**PBANKA_0833000 profilin, Plasmodium berghei**

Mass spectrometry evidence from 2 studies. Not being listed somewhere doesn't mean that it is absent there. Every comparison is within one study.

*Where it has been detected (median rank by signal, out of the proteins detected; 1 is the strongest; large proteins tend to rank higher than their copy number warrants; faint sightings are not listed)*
zygotes: #98 of 1200 (1 study)
salivary gland (Anopheles gambiae with Plasmodium berghei): #1400 of 3000 (1 study)

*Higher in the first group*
Plasmodium berghei infection vs uninfected — salivary glands of adult female Anopheles gambiae mosquitoes — quantified only in P. berghei infected (n=3)